# purE (N5-carboxyaminoimidazole ribonucleotide mutase) in Escherichia coli [P0AG18]

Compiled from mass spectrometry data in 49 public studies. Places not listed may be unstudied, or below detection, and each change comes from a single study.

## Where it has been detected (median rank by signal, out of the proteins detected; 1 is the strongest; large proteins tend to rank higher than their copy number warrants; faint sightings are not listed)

biofilm: no. 670 of 2100 (2 studies, 280 to 1000)
cultured cells: no. 720 of 1800 (39 studies, middle half 460 to 1100)
cultured cells (Escherichia coli with Escherichia virus T7): no. 1400 of 2700 (1 study)
SNU-C5 cells (Homo sapiens with Escherichia coli): no. 5400 of 9100 (1 study)

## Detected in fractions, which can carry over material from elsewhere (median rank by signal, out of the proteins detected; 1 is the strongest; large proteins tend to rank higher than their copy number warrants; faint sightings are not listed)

cultured cells, soluble high molecular weight fraction: no. 290 of 1800 (1 study)
cultured cells, soluble fraction: no. 430 of 2100 (1 study)
culture medium (Escherichia phage lambda with Escherichia coli): no. 410 of 1500 (1 study)
cultured cells, insoluble fraction: no. 620 of 2100 (1 study)

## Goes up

90 min outgrowth vs stationary phase (0 min) — Escherichia coli K-12 cells growing in LB — 17-fold (n=2)
nitroxoline-resistant mutant M10 vs wild type — Escherichia coli ATCC 25922 grown to early stationary phase in Mueller-Hinton broth — 1.7-fold (n=4)
5x rnpA49 amplification vs rnpA49 parent, both at 40 C — Escherichia coli K-12 MG1655 cultures — 1.6-fold (n=2)
tusA deletion vs wild type — Escherichia coli BW25113 cells grown anaerobically in LB with nitrate — quantified only in ΔtusA (n=3)
glucose plus casamino acids vs glucose only, wild type — Escherichia coli BW25113 cells grown in M9 minimal medium — 1.6-fold (n=3)
glucose plus casamino acids vs glucose only, strain LY177 — Escherichia coli cells grown in M9 minimal medium — 2.2-fold (n=3)
EPEC-0 infection (2 h) vs uninfected — human SNU-C5 colorectal cancer cells — 6.4-fold (n=2)
EPEC-1 infection (2 h) vs uninfected — human SNU-C5 colorectal cancer cells — 32-fold (n=2)
EPEC-2 infection (2 h) vs uninfected — human SNU-C5 colorectal cancer cells — 26-fold (n=2)
EPEC-1 TirAA infection (2 h) vs uninfected — human SNU-C5 colorectal cancer cells — 38-fold (n=2)

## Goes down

L31 deletion vs wild type — Escherichia coli K-12 MG1655 cells — 7.4-fold (n=3)
human serum vs RPMI medium, 2 h — Escherichia coli clinical strain B36 cells — 3.4-fold (n=6)
human serum vs RPMI medium, 2 h — Escherichia coli clinical strain MS14384 cells — 1.6-fold (n=6)
human serum vs RPMI medium, 2 h — Escherichia coli clinical strain MS14387 cells — 4.6-fold (n=6)
early stationary phase vs exponential phase — OOPS interphase (protein-RNA adducts) from UV-cross-linked Escherichia coli K-12 DH5α cells grown in M9LB medium — 1.3-fold (n=3)
evolved K4Me1 vs K4e parental strain, during mevalonate production — engineered formatotrophic Escherichia coli K4 strains carrying the mevalonate pathway plasmid — 4.8-fold (n=4)
Resc4 expression vs natural metC expression — soluble fraction of E. coli delta metC cells grown in minimal medium to stationary phase — 1.9-fold (n=3)

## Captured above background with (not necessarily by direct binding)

PL7 probe enrichment vs DMSO — probe-labelled proteins enriched from live Escherichia coli K12 ΔpdxJ cells — 3.4-fold (n=3)
PL8 probe enrichment vs DMSO — probe-labelled proteins enriched from live Escherichia coli K12 ΔpdxJ cells — 2.3-fold (n=3)
PL10 probe enrichment vs DMSO — probe-labelled proteins enriched from live Escherichia coli K12 ΔpdxJ cells — 2.8-fold (n=3)